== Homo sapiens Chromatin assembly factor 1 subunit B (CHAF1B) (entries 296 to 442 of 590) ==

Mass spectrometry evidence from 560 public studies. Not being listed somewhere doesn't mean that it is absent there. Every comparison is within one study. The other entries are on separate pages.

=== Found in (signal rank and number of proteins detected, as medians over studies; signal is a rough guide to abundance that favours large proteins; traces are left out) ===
- umbilical vein endothelial cells; no. 4400 of 6700 (1 study)
- foreskin fibroblasts; no. 4600 of 7200 (1 study)
- transplanted colon organoids; no. 4400 of 6700 (1 study)
- NCI-H2030 cells; no. 4300 of 6200 (1 study)
- mobilized peripheral blood CD34+ cells; no. 5100 of 8300 (1 study)
- iPSC-derived microglia; no. 4500 of 6500 (1 study)
- CD34+ hematopoietic stem/progenitor cells; no. 4700 of 7000 (1 study)
- MCF10A cells; no. 4900 of 7400 (3 studies, 2800 to 5500)
- VCaP cells; no. 4800 of 7100 (1 study)
- leukemic stem/progenitor cells; no. 5000 of 7800 (1 study)
- HFFF-TERT fibroblasts (Homo sapiens with Human betaherpesvirus 5); no. 5100 of 7800 (1 study)
- mesenchymal stem cells; no. 5000 of 7500 (1 study)
- medulloblastoma; no. 5000 of 7200 (1 study)
- ARPE-19 cells; no. 5400 of 8300 (1 study)

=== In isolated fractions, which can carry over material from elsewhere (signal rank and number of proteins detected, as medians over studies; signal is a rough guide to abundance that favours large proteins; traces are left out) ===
- HEK293 cells, chromatin; no. 390 of 4500 (1 study)
- RPE1 cells, chromatin; no. 490 of 4600 (1 study)
- Huh7 cells, nucleus; no. 540 of 4200 (1 study)
- HEK293F cells, nucleus; no. 760 of 5100 (1 study)
- HL-60 cells, nucleus; no. 460 of 1900 (1 study)
- K562 cells, NP-40-soluble fraction; no. 1000 of 5400 (1 study)
- BEAS-2B cells, nucleus; no. 840 of 3600 (1 study)
- fibroblasts, nucleus (Homo sapiens with Murine respirovirus); no. 1200 of 6600 (1 study)
- fibroblasts, nucleus; no. 1200 of 6600 (1 study)
- HCT116 cells, nucleus; no. 1400 of 4700 (1 study)

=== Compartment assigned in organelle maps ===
- nucleus; NCI-H1568 cells, NCI-H1975 cells, NCI-H727 cells, Flp-In 293 cells, U2OS cells, HEK293 cells
- nucleus, including speckles; MCF7 cells, NCI-H322 cells, U251 cells

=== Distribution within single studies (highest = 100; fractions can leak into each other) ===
- bone cancer cell lines 100, endometrium cancer cell lines 92, esophagus cancer cell lines 91, urinary tract cancer cells 89, down to pleura cancer cell lines 30
- CAL-51 cells 100, MDA-MB-157 cells 79, SUM149PT cells 74, BT-20 cells 73, down to HCC1419 cells 52
- embryoid bodies 100, induced pluripotent stem cells 89, foreskin fibroblasts 29
- embryonic stem cells 100, embryoid bodies 57, foreskin fibroblasts 51
- UT-7 cells 100, U-937 cells 59, RS4;11 cells 55, PL-21 cells 46, down to ME-1 cells 24
- KYSE-270 cells 100, SU.86.86 cells 90, COR-L24 cells 73, TT cells 41
- induced pluripotent stem cells 100, iPSC-derived endothelial cells 4, HUVEC 4
- HEK293T cells 100, Jurkat cells 86, CAL-33 cells 60, SK-N-AS cells 45
- HEK293T cells 100, HCT116 cells 78, RPE1 cells 43, U2OS cells 34
- PH5CH hepatocytes 100, HLF cells 96, Hep3B cells 94, HuH-6 cells 78, down to SNU-182 cells 28
- Jurkat cells 100, K562 cells 75, LPS141 cells 72, SK-MEL-2 cells 59, down to MCF7 cells 27
- MIA PaCa-2 cells 100, Panc 10.05 cells 73, PANC-1 cells 34, AsPC-1 cells 32, down to SW1990 cells 16
- HEK293 cells 100, K562 cells 44, A549 cells 41, Jurkat cells 32, down to HepG2 cells 4
- PH5CM-LTb1 cells 100, PH5CH-LTm cells 84, PH5CH cells 78, HLF cells 75, down to SNU-182 cells 22
- GIN31 cells 100, GIN8 cells 83, GIN28 cells 64, astrocytes 27
- fractions of neural stem cells: nucleus 100, whole 18, cytosol 14

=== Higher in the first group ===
- adrenocortical tumour vs normal adrenal tissue [adrenal gland tissue from children]: 2.7x (n=32)
- EBV infection (2 days) vs uninfected [primary B cells isolated from human peripheral blood and cultured]: 1.6x (n=3)
- EBV infection (4 days) vs uninfected [primary B cells isolated from human peripheral blood and cultured]: 10x (n=3)
- EBV infection (7 days) vs uninfected [primary B cells isolated from human peripheral blood and cultured]: 7.8x (n=3)
- EBV infection (14 days) vs uninfected [primary B cells isolated from human peripheral blood and cultured]: 6.3x (n=3)
- EBV infection (28 days) vs uninfected [primary B cells isolated from human peripheral blood and cultured]: 4.1x (n=3)
- prototypic OROV BeAn infection vs mock [brain organoids derived from human induced pluripotent stem cells]: 1.8x (n=3)
- cysteine vs untreated [human cultured cells]: 1.6x (n=3)
- MLN4924 vs DMSO in complete medium [human HEK293T cells]: 1.5x (n=4)
- HCMV infection (48 h) vs mock, in wild-type cells [human HFF-1 foreskin fibroblasts]: 2.1x (n=4)
- HCMV infection (48 h) vs mock, in ZAP knockout cells [human HFF-1 foreskin fibroblasts]: 1.6x (n=4)
- HCMV infection (72 h) vs mock, in ZAP knockout cells [human HFF-1 foreskin fibroblasts]: quantified only in KO HCMV 72h (n=4)
- NCGC-6782 (1 µM, 24 h) vs DMSO [human HT-1080 cells]: 1.5x (n=4)
- 6 h (S phase) vs 0 h after release from palbociclib arrest [human hTERT-RPE-1 cells synchronised with palbociclib]: 1.8x (n=2)
- 10 h (G2) vs 0 h after release from palbociclib arrest [human hTERT-RPE-1 cells synchronised with palbociclib]: 2.2x (n=2)
- 15 h (M/early G1) vs 0 h after release from palbociclib arrest [human hTERT-RPE-1 cells synchronised with palbociclib]: 2.1x (n=2)
- FAM134A/B/C, TEX264 and CCPG1 quintuple knockout vs wild type [day-12 induced neurons derived from human H9 embryonic stem cells]: 1.4x (n=3)
- CCPG1 loss added to FAM134A/B/C and TEX264 quadruple knockout (quintuple vs quadruple knockout) [day-12 induced neurons derived from human H9 embryonic stem cells]: 1.4x (n=3)
- ATG12 knockout vs wild type [day-12 induced neurons derived from human H9 embryonic stem cells]: 1.3x (n=3)
- iPSC 201B7 vs parental dermal fibroblasts [human induced pluripotent stem cells 201B7 vs human dermal fibroblasts HDF1388 in culture]: 7.8x (n=3)
- squamous cell carcinoma vs adenocarcinoma [early-stage non-small cell lung cancer tumours]: 1.4x (n=32)
- large cell carcinoma vs adenocarcinoma [early-stage non-small cell lung cancer tumours]: 1.5x (n=22)
- large cell neuroendocrine carcinoma vs adenocarcinoma [early-stage non-small cell lung cancer tumours]: 2.5x (n=10)
- co-culture with neural progenitor cells vs spheroids alone [human MCF-7 breast cancer cells FACS-sorted from 3D spheroids]: 2x (n=4)
- 5 uM brequinar (24 h) vs DMSO [human PaTu-8902 pancreatic cancer cells]: 1.3x (n=3)
- signet ring carcinoma cells vs non-cancerous epithelial cells [laser-microdissected cells from formalin-fixed prostate tissue of a patient with signet ring cell carcinoma]: 2.7x (n=3)
- 12 h after enzymatic dissociation vs undissociated monolayer [human induced pluripotent stem cell-derived retinal pigment epithelium monolayers]: 1.3x (n=3)
- 48 h after enzymatic dissociation vs undissociated monolayer [human induced pluripotent stem cell-derived retinal pigment epithelium monolayers]: 2.3x (n=3)
- H2O2 (60 min) vs untreated [chromatin fraction of human U2OS cells]: 1.7x (n=4)

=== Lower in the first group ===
- 6 Gy irradiation (48 h) vs untreated, in PBRM1 knockout cells [human 1BR3-hTERT immortalized fibroblasts]: 4.4x (n=2)
- A922500 (DGAT1 inhibitor, 72 h) vs untreated [human A375 melanoma cells]: 1.5x (n=3)
- gemcitabine plus JNK-IN-8 vs gemcitabine alone [human A375 melanoma cells]: 1.6x (n=3)
- vemurafenib (24 h) vs untreated [human A375 melanoma cells]: 1.7x (n=3)
- riboflavin-deficient vs 1 µM riboflavin medium, 144 h [human A375 melanoma cells]: 1.5x (n=5)
- gefitinib (48 h) vs untreated, both with control siRNA [human A431 epidermoid carcinoma cells]: 1.5x (n=3)
- bleomycin (60 ug/mL, 72 h) vs DMSO control [human A549 lung adenocarcinoma cells]: 3.6x (n=5)
- dexamethasone (1 µM, 48 h) vs untreated [human A549 lung adenocarcinoma cells]: 1.9x (n=4)
- tubercidin vs DMSO, SARS-CoV-2 infected [human A549-ACE2 cells]: 1.9x (n=4)
- doxycycline-induced EWSR1-FLI1 knockdown vs untreated [human A673 Ewing sarcoma cells with doxycycline-inducible EWSR1-FLI1 shRNA]: 1.9x (n=3)
- LPS (24 h) vs untreated [differentiated polarized monolayers of human ARPE-19 cells]: 1.6x (n=3)
- 20 µM E2 vs untreated [human BT474 breast cancer cells]: 1.5x (n=4)
- tazemetostat vs DMSO, wild-type HIV-1 infection [human CD4+ T cells infected in vitro with wild-type HIV-1]: 1.9x (n=6)
- day 70 vs day 0 of differentiation [human cerebral organoids derived from stem cells]: 3.2x (n=4)
- day 120 vs day 0 of differentiation [human cerebral organoids derived from stem cells]: 4.2x (n=4)
- doxycycline-induced EWSR1-ERG knockdown vs untreated [human CHLA-25 Ewing sarcoma cells with doxycycline-inducible EWSR1-ERG shRNA]: 1.6x (n=3)
- 3 µM Compound X (18 h) vs DMSO vehicle [primary human intrahepatic cholangiocytes grown in culture]: 2x (n=3)
- differentiated cells vs stem cells [differentiated epithelial cells of human colon organoids grown in vitro vs stem cells of human colon organoids grown in vitro]: 1.9x (n=3)
- 14 days of differentiation (PBS) vs undifferentiated [human neural stem cells differentiated in culture for 14 days vs human neural stem cells in culture]: 2.3x (n=3)
- embryoid body differentiation vs undifferentiated stem cells [embryoid bodies differentiated from human H9 embryonic stem cells vs human H9 embryonic stem cells]: 1.3x (n=3)
- embryoid body differentiation vs undifferentiated stem cells [embryoid bodies differentiated from human HS980 embryonic stem cells vs human HS980 embryonic stem cells]: 1.8x (n=3)
- orthochromatic stage vs polychromatophilic stage [FACS-sorted erythroid cells from in vitro differentiation of human CD34+ hematopoietic stem and progenitor cells]: 2.2x (n=4)
- doxycycline-induced EWSR1-FLI1 knockdown vs untreated [human EW-1 Ewing sarcoma cells with doxycycline-inducible EWSR1-FLI1 shRNA]: 1.8x (n=3)
- doxycycline-induced EWSR1-ERG knockdown vs untreated [human EW-3 Ewing sarcoma cells with doxycycline-inducible EWSR1-ERG shRNA]: 1.8x (n=3)
- doxycycline-induced EWSR1-FLI1 knockdown vs untreated [human EW-7 Ewing sarcoma cells with doxycycline-inducible EWSR1-FLI1 shRNA]: 1.8x (n=3)
- 5 µM FRB44 vs untreated [patient-derived GNS166 glioma stem cells cultured as adherent neural stem cell cultures]: 1.6x (n=4)
- 5 µM FRB56 vs untreated [patient-derived GNS166 glioma stem cells cultured as adherent neural stem cell cultures]: 1.9x (n=4)
- gefitinib-resistant HCC827/GR vs parental HCC827 [human HCC827 lung adenocarcinoma cells]: 4.7x (n=3)
- miR-195-5p mimic vs negative control mimic [human HCT116 colorectal cancer cells]: 1.7x (n=3)
- miR-497-5p mimic vs negative control mimic [human HCT116 colorectal cancer cells]: 1.9x (n=3)
- auxin-induced UPF1 depletion (24 h) vs DMSO [human HCT116 cells with auxin-inducible degron-tagged UPF1]: 1.7x (n=4)
- sodium butyrate (0.5 mM, 5 days) vs undifferentiated [human HL-60 clone 15 cells]: 2.7x (n=4)
- CD44 siRNA knockdown vs control [human Hs578T breast cancer cells]: 1.9x (n=3)
- miR-940 overexpression vs control pre-miR transfection [human HT-1080 fibrosarcoma cells]: quantified only in control miR (n=4)
- PHD2 and GSTP1 double knockout vs control [human HT29 colorectal cancer cells]: 2.4x (n=3)
- replicative senescent vs proliferative [NP-40-insoluble fraction of human IMR90 lung fibroblasts]: 2.4x (n=4)
- replicative senescent vs proliferative, both ATP-supplemented [NP-40-insoluble fraction of human IMR90 lung fibroblasts]: 2.5x (n=4)
- replicative senescent vs proliferative [NP-40-soluble fraction of human IMR90 lung fibroblasts]: 2.2x (n=4)
- replicative senescent vs proliferative, both ATP-supplemented [NP-40-soluble fraction of human IMR90 lung fibroblasts]: 2.5x (n=4)
- replicative senescent vs proliferative [total lysate of human IMR90 lung fibroblasts]: 2.5x (n=4)
- Inflachromene (5 days) vs untreated [proliferative early-passage human IMR90 lung fibroblasts]: 18x (n=3)
- DMAG-17 (3 days) vs untreated [proliferative early-passage human IMR90 lung fibroblasts]: 2.2x (n=3)
- serum starvation (0.01% FBS, 1 day) vs complete medium [proliferative early-passage human IMR90 lung fibroblasts]: 6.6x (n=3)
- hydrogen peroxide (2 h, lysed 24 h later) vs untreated [proliferative early-passage human IMR90 lung fibroblasts]: 2x (n=3)
- replicative senescence vs proliferative cells [human IMR90 lung fibroblasts]: 2x (n=4)
- replicative senescence vs proliferative [human IMR90 lung fibroblasts]: 1.5x (n=4)
- induced hepatocytes vs iPSCs, both control [induced hepatocytes differentiated from human iPSCs in culture vs human induced pluripotent stem cells]: 2.7x (n=5)
- Ngn2-induced neurons (18 days) vs hiPSCs [human hiPSC-derived Ngn2-induced neurons vs human hiPSCs]: 8.7x (n=2)
- day 2 vs day 0 of neuronal differentiation [H9 human embryonic stem cells differentiating into induced neurons by NGN2 induction]: 1.6x (n=2)
- day 4 vs day 0 of neuronal differentiation [H9 human embryonic stem cells differentiating into induced neurons by NGN2 induction]: 2.8x (n=2)
- day 6 vs day 0 of neuronal differentiation [H9 human embryonic stem cells differentiating into induced neurons by NGN2 induction]: 2.7x (n=2)
- day 8 vs day 0 of neuronal differentiation [H9 human embryonic stem cells differentiating into induced neurons by NGN2 induction]: 3.7x (n=2); this study has 2 more such comparisons
- day 7 of neuronal induction vs undifferentiated iPSCs [human iPSC-derived cells carrying doxycycline-inducible NGN2, cultured feeder-free]: quantified only in iPSC (n=3)
- day 14 of neuronal induction vs undifferentiated iPSCs [human iPSC-derived cells carrying doxycycline-inducible NGN2, cultured feeder-free]: 8.2x (n=3)
- day 60 vs day 5 of maturation, wild type [human iPSC-derived cardiomyocytes]: 2.6x (n=3)
- day 60 vs day 5 of maturation, cTnC D65A mutant [human iPSC-derived cardiomyocytes]: 9.6x (n=3)
- iPSC-derived endothelial cells (day 21) vs undifferentiated iPSCs [human iPSC-derived endothelial cells vs human induced pluripotent stem cells]: 20x (n=3)
- day 17 of differentiation vs day 0 [human induced pluripotent stem cells differentiated into keratinocytes in culture]: 4.1x (n=5)
- day 7 of neuronal differentiation vs undifferentiated iPSCs [human KOLF2.1J iPSCs differentiated into neurons in culture]: quantified only in day 0 (n=5)
- day 10 of neuronal differentiation vs undifferentiated iPSCs [human KOLF2.1J iPSCs differentiated into neurons in culture]: quantified only in day 0 (n=5)
- day 14 of neuronal differentiation vs undifferentiated iPSCs [human KOLF2.1J iPSCs differentiated into neurons in culture]: quantified only in day 0 (n=5)
- day 21 of neuronal differentiation vs undifferentiated iPSCs [human KOLF2.1J iPSCs differentiated into neurons in culture]: quantified only in day 0 (n=5)
- day 28 of neuronal differentiation vs undifferentiated iPSCs [human KOLF2.1J iPSCs differentiated into neurons in culture]: quantified only in day 0 (n=5)
- day 4 of differentiation vs day 0 iPSCs [human Ff-I01 iPSCs differentiated into hepatocyte-like cells in 2D culture]: 2.3x (n=2)
- day 7 of differentiation vs day 0 iPSCs [human Ff-I01 iPSCs differentiated into hepatocyte-like cells in 2D culture]: 2.3x (n=3)
- day 9 of differentiation vs day 0 iPSCs [human Ff-I01 iPSCs differentiated into hepatocyte-like cells in 2D culture]: 2.7x (n=3)
- day 11 of differentiation vs day 0 iPSCs [human Ff-I01 iPSCs differentiated into hepatocyte-like cells in 2D culture]: 5.4x (n=3); this study has 3 more such comparisons
- CTL019 CAR-T cells (3 days) vs no CAR-T cells, non-targeting control [human JeKo-1 mantle cell lymphoma cells with CRISPR activation]: 1.7x (n=3)
- PMA vs untreated, in SNORD127-inactivated cells [human K562 cells with SNORD127 gene inactivated]: 2.1x (n=3)
- PMA vs untreated, in SNORD98-inactivated cells [human K562 cells with SNORD98 gene inactivated]: 1.9x (n=4)
- PMA vs untreated, in SNORD91A-inactivated cells [human K562 cells with SNORD91A gene inactivated]: 2.2x (n=4)
- differentiation day 1 (24 h) vs proliferating myoblasts (day -1) [immortalized human KM155C25 skeletal muscle satellite cells]: 1.7x (n=3)
- differentiation day 2 (48 h) vs proliferating myoblasts (day -1) [immortalized human KM155C25 skeletal muscle satellite cells]: 2.9x (n=3)
- differentiation day 3 (72 h) vs proliferating myoblasts (day -1) [immortalized human KM155C25 skeletal muscle satellite cells]: 3.7x (n=3)
- differentiation day 4 (96 h) vs proliferating myoblasts (day -1) [immortalized human KM155C25 skeletal muscle satellite cells]: 4x (n=3)
- MALAT1 knockdown vs negative control [human LM3 hepatocellular carcinoma cells]: quantified only in control (n=3)